**NOXA1 (NADPH oxidase activator 1) in Sus scrofa**

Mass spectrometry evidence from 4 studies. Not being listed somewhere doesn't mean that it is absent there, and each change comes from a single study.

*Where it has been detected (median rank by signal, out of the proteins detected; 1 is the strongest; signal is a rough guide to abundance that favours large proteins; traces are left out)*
  pancreas	no. 2600 of 6500 (2 studies, 2400 to 2800)
  proximal colon	no. 2000 of 3500 (1 study)
  liver	no. 3000 of 5600 (1 study)